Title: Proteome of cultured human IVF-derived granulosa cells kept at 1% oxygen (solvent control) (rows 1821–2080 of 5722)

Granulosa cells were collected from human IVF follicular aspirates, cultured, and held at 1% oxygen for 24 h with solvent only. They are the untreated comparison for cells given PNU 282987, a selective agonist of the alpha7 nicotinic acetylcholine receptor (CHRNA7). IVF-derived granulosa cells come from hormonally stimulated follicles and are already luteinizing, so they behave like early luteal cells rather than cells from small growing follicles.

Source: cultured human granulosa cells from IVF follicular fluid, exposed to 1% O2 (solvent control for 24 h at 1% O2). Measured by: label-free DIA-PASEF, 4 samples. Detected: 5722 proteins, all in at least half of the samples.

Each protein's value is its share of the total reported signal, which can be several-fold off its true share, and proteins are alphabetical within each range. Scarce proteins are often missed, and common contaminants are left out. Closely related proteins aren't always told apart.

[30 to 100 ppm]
Gene name	Protein
AAAS	Aladin
AACS	Acetoacetyl-CoA synthetase
AAK1	AP2-associated protein kinase 1
AAMDC	Mth938 domain-containing protein
ABCB6	ATP-binding cassette sub-family B member 6
ABHD14B	Putative protein-lysine deacylase ABHD14B
ABI1	Abl interactor 1
ACOX1	Peroxisomal acyl-coenzyme A oxidase 1
ACSL1	Long-chain-fatty-acid--CoA ligase 1
ACTBL2	Beta-actin-like protein 2
ADISSP	Adipose-secreted signaling protein
ADK	Adenosine kinase
AGK	Acylglycerol kinase, mitochondrial
AGPAT5	1-acyl-sn-glycerol-3-phosphate acyltransferase epsilon
AKR1B10	Aldo-keto reductase family 1 member B10
ALDH16A1	Aldehyde dehydrogenase family 16 member A1
ALDH18A1	Delta-1-pyrroline-5-carboxylate synthase
AMFR	E3 ubiquitin-protein ligase AMFR
AP1S1	AP-1 complex subunit sigma-1A
AP1S2	AP-1 complex subunit sigma-2
AP3B1	AP-3 complex subunit beta-1
AP3M1	AP-3 complex subunit mu-1
APPL1	DCC-interacting protein 13-alpha
ARFGAP1	ADP-ribosylation factor GTPase-activating protein 1
ARIH1	E3 ubiquitin-protein ligase ARIH1
ATG7	Ubiquitin-like modifier-activating enzyme ATG7
ATP2B1	Plasma membrane calcium-transporting ATPase 1
ATP6V0A1	V-type proton ATPase 116 kDa subunit a 1
ATRX	Transcriptional regulator ATRX
AUH	Methylglutaconyl-CoA hydratase, mitochondrial
AZU1	Azurocidin
BABAM2	BRISC and BRCA1-A complex member 2
BAG6	Large proline-rich protein BAG6
BAZ1B	Tyrosine-protein kinase BAZ1B
BPNT1	3'(2'),5'-bisphosphate nucleotidase 1
BST2	Bone marrow stromal antigen 2
C11orf96	Uncharacterized protein C11orf96
CA2	Carbonic anhydrase 2
CAD	Multifunctional protein CAD
CAVIN1	Caveolae-associated protein 1
CCDC22	Coiled-coil domain-containing protein 22
CCDC6	Coiled-coil domain-containing protein 6
CCDC86	Coiled-coil domain-containing protein 86
CDK11B	Cyclin-dependent kinase 11B
CDK9	Cyclin-dependent kinase 9
CGGBP1	CGG triplet repeat-binding protein 1
CHCHD2	Coiled-coil-helix-coiled-coil-helix domain-containing protein 2
CKAP5	Cytoskeleton-associated protein 5
CLPX	ATP-dependent clpX-like chaperone, mitochondrial
CNN2	Calponin-2
CNOT1	CCR4-NOT transcription complex subunit 1
COA3	Cytochrome c oxidase assembly factor 3 homolog, mitochondrial
COPS2	COP9 signalosome complex subunit 2
COPS7A	COP9 signalosome complex subunit 7a
COPS7B	COP9 signalosome complex subunit 7b
CORO1A	Coronin-1A
CPT2	Carnitine O-palmitoyltransferase 2, mitochondrial
CREB1	Cyclic AMP-responsive element-binding protein 1
CRYAB	Alpha-crystallin B chain
CST3	Cystatin-C
CTNNAL1	Alpha-catulin
CUL3	Cullin-3
CYP20A1	Cytochrome P450 20A1
DAP	Death-associated protein 1
DCPS	m7GpppX diphosphatase
DCTPP1	dCTP pyrophosphatase 1
DCXR	L-xylulose reductase
DDX18	ATP-dependent RNA helicase DDX18
DDX42	ATP-dependent RNA helicase DDX42
DERA	Deoxyribose-phosphate aldolase
DHRS1	Dehydrogenase/reductase SDR family member 1
DIAPH2	Protein diaphanous homolog 2
DIS3	Exosome complex exonuclease RRP44
DMAC1	Distal membrane-arm assembly complex protein 1
DNAJC7	DnaJ homolog subfamily C member 7
DNM1L	Dynamin-1-like protein
DOCK5	Dedicator of cytokinesis protein 5
DOCK7	Dedicator of cytokinesis protein 7
DRG2	Developmentally-regulated GTP-binding protein 2
DUSP23	Dual specificity protein phosphatase 23
ECHS1	Enoyl-CoA hydratase, mitochondrial
ECPAS	Proteasome adapter and scaffold protein ECM29
EFNB1	Ephrin-B1
EHD4	EH domain-containing protein 4
EIF2B3	Translation initiation factor eIF2B subunit gamma
EIF2B5	Translation initiation factor eIF2B subunit epsilon
ELMO2	Engulfment and cell motility protein 2
EMC2	ER membrane protein complex subunit 2
ENDOD1	Endonuclease domain-containing 1 protein
ENOPH1	Enolase-phosphatase E1
EPHA2	Ephrin type-A receptor 2
EXOC4	Exocyst complex component 4
FILIP1L	Filamin A-interacting protein 1-like
FOSL2	Fos-related antigen 2
FTH1	Ferritin heavy chain
FTO	Alpha-ketoglutarate-dependent dioxygenase FTO
FUCA1	Tissue alpha-L-fucosidase
FYTTD1	UAP56-interacting factor
GASK1B	Golgi-associated kinase 1B
GBP2	Guanylate-binding protein 2
GFM1	Elongation factor G, mitochondrial
GFPT1	Glutamine--fructose-6-phosphate aminotransferase [isomerizing] 1
GGCX	Vitamin K-dependent gamma-carboxylase
GIGYF2	GRB10-interacting GYF protein 2
GLA	Alpha-galactosidase A
GNAQ	Guanine nucleotide-binding protein G(q) subunit alpha
GNE	Bifunctional UDP-N-acetylglucosamine 2-epimerase/N-acetylmannosamine kinase
GOLGA2	Golgin subfamily A member 2
GPS1	COP9 signalosome complex subunit 1
GTPBP4	GTP-binding protein 4
HAT1	Histone acetyltransferase type B catalytic subunit
HEATR1	HEAT repeat-containing protein 1
HINT1	Adenosine 5'-monophosphoramidase HINT1
HNRNPAB	Heterogeneous nuclear ribonucleoprotein A/B
HS2ST1	Heparan sulfate 2-O-sulfotransferase 1
HSPA2	Heat shock-related 70 kDa protein 2
IDH3G	Isocitrate dehydrogenase [NAD] subunit gamma, mitochondrial
ITM2B	Integral membrane protein 2B
KIAA2013	Uncharacterized protein KIAA2013
KIFBP	KIF-binding protein
KYAT3	Kynurenine--oxoglutarate transaminase 3
LANCL1	Glutathione S-transferase LANCL1
LARP4	La-related protein 4
LGALS8	Galectin-8
LIN7C	Protein lin-7 homolog C
LYPLA2	Acyl-protein thioesterase 2
MAB21L4	Protein mab-21-like 4
MAN1B1	Endoplasmic reticulum mannosyl-oligosaccharide 1,2-alpha-mannosidase
MAN2A1	Alpha-mannosidase 2
MAP2K1	Dual specificity mitogen-activated protein kinase kinase 1
MAVS	Mitochondrial antiviral-signaling protein
MCCC2	Methylcrotonoyl-CoA carboxylase beta chain, mitochondrial
MGAT1	Alpha-1,3-mannosyl-glycoprotein 2-beta-N-acetylglucosaminyltransferase
MIEN1	Migration and invasion enhancer 1
MOV10	Helicase MOV-10
MPO	Myeloperoxidase
MTCH1	Mitochondrial carrier homolog 1
MVB12A	Multivesicular body subunit 12A
MYOM1	Myomesin-1
NAGK	N-acetyl-D-glucosamine kinase
NAGLU	Alpha-N-acetylglucosaminidase
NAT10	RNA cytidine acetyltransferase
NDUFA5	NADH dehydrogenase [ubiquinone] 1 alpha subcomplex subunit 5
NDUFAF3	NADH dehydrogenase [ubiquinone] 1 alpha subcomplex assembly factor 3
NECAP2	Adaptin ear-binding coat-associated protein 2
NEK9	Serine/threonine-protein kinase Nek9
NNMT	Nicotinamide N-methyltransferase
NRDC	Nardilysin
NUDCD1	NudC domain-containing protein 1
NUDCD2	NudC domain-containing protein 2
NUMB	Protein numb homolog
NUP107	Nuclear pore complex protein Nup107
NUP153	Nuclear pore complex protein Nup153
NUP155	Nuclear pore complex protein Nup155
NUP62	Nuclear pore glycoprotein p62
NUP98	Nuclear pore complex protein Nup98-Nup96
OAT	Ornithine aminotransferase, mitochondrial
OCRL	Inositol polyphosphate 5-phosphatase OCRL
OGT	UDP-N-acetylglucosamine--peptide N-acetylglucosaminyltransferase 110 kDa subunit
ORM1	Alpha-1-acid glycoprotein 1
OS9	Protein OS-9
OXSM	3-oxoacyl-[acyl-carrier-protein] synthase, mitochondrial
PAF1	RNA polymerase II-associated factor 1 homolog
PCYT2	Ethanolamine-phosphate cytidylyltransferase
PDCD11	Protein RRP5 homolog
PDXP	Chronophin
PICALM	Phosphatidylinositol-binding clathrin assembly protein
PIGK	GPI-anchor transamidase
PIGT	GPI-anchor transamidase component PIGT
PITRM1	Presequence protease, mitochondrial
PNPT1	Polyribonucleotide nucleotidyltransferase 1, mitochondrial
POLR2A	DNA-directed RNA polymerase II subunit RPB1
POLR2E	DNA-directed RNA polymerases I, II, and III subunit RPABC1
PPCS	Phosphopantothenate--cysteine ligase
PPP1CC	Serine/threonine-protein phosphatase PP1-gamma catalytic subunit
PPP3R1	Calcineurin subunit B type 1
PPP6C	Serine/threonine-protein phosphatase 6 catalytic subunit
PRCP	Lysosomal Pro-X carboxypeptidase
PRPF38A	Pre-mRNA-splicing factor 38A
PRPF40A	Pre-mRNA-processing factor 40 homolog A
PRRC1	Protein PRRC1
PSMB8	Proteasome subunit beta type-8
PSMD8	26S proteasome non-ATPase regulatory subunit 8
PTDSS1	Phosphatidylserine synthase 1
PTGR1	Prostaglandin reductase 1
PTPN23	Tyrosine-protein phosphatase non-receptor type 23
PURB	Transcriptional regulator protein Pur-beta
QTRT1	Queuine tRNA-ribosyltransferase catalytic subunit 1
RAB3GAP1	Rab3 GTPase-activating protein catalytic subunit
RAB8A	Ras-related protein Rab-8A
RABIF	Guanine nucleotide exchange factor MSS4
RABL3	Rab-like protein 3
RANBP3	Ran-binding protein 3
RBM10	RNA-binding protein 10
RBM17	Splicing factor 45
RBM47	RNA-binding protein 47
RELB	Transcription factor RelB
RMDN2	Regulator of microtubule dynamics protein 2
RNPS1	RNA-binding protein with serine-rich domain 1
ROCK2	Rho-associated protein kinase 2
RPS6KA3	Ribosomal protein S6 kinase alpha-3
RRP9	U3 small nucleolar RNA-interacting protein 2
RUFY1	RUN and FYVE domain-containing protein 1
RUSF1	RUS family member 1
SARM1	NAD(+) hydrolase SARM1
SARS2	Serine--tRNA ligase, mitochondrial
SCAMP1	Secretory carrier-associated membrane protein 1
SEC23B	Protein transport protein Sec23B
SERPINB8	Serpin B8
SLC12A2	Solute carrier family 12 member 2
SLC67A1	Solute carrier family 67 member A1
SMARCA1	SWI/SNF-related matrix-associated actin-dependent regulator of chromatin subfamily A member 1
SMARCA4	SWI/SNF-related matrix-associated actin-dependent regulator of chromatin subfamily A member 4
SNCA	Alpha-synuclein
SNRPC	U1 small nuclear ribonucleoprotein C
SNW1	SNW domain-containing protein 1
SNX2	Sorting nexin-2
SNX9	Sorting nexin-9
SPART	Spartin
SPNS1	Protein spinster homolog 1
SPRYD4	SPRY domain-containing protein 4
SPTLC1	Serine palmitoyltransferase 1
SRXN1	Sulfiredoxin-1
STAM2	Signal transducing adapter molecule 2
STAMBP	STAM-binding protein
STAT3	Signal transducer and activator of transcription 3
STUB1	E3 ubiquitin-protein ligase CHIP
SURF4	Surfeit locus protein 4
TAGLN	Transgelin
TBC1D15	TBC1 domain family member 15
TBC1D4	TBC1 domain family member 4
TCOF1	Treacle protein
TGFB1	Transforming growth factor beta-1 proprotein
THOP1	Thimet oligopeptidase
TIMM13	Mitochondrial import inner membrane translocase subunit Tim13
TIMM8A	Mitochondrial import inner membrane translocase subunit Tim8 A
TMEM120A	Transmembrane protein 120A
TMX2	Thioredoxin-related transmembrane protein 2
TMX3	Protein disulfide-isomerase TMX3
TNFRSF10B	Tumor necrosis factor receptor superfamily member 10B
TNPO3	Transportin-3
TRIM25	E3 ubiquitin/ISG15 ligase TRIM25
TRMT10C	tRNA methyltransferase 10 homolog C
TSC22D1	TSC22 domain family protein 1
TSN	Translin
TSNAX	Translin-associated protein X
TSR1	Pre-rRNA-processing protein TSR1 homolog
TUSC3	Dolichyl-diphosphooligosaccharide--protein glycosyltransferase subunit TUSC3
TWF1	Twinfilin-1
UBE2R2	Ubiquitin-conjugating enzyme E2 R2
UBE4A	Ubiquitin conjugation factor E4 A
UBTF	Nucleolar transcription factor 1
UBXN4	UBX domain-containing protein 4
UCHL5	Ubiquitin carboxyl-terminal hydrolase isozyme L5
UFSP2	Ufm1-specific protease 2
VLDLR	Very low-density lipoprotein receptor
WBP11	WW domain-binding protein 11
WDR43	WD repeat-containing protein 43
WDR5	WD repeat-containing protein 5
XPO7	Exportin-7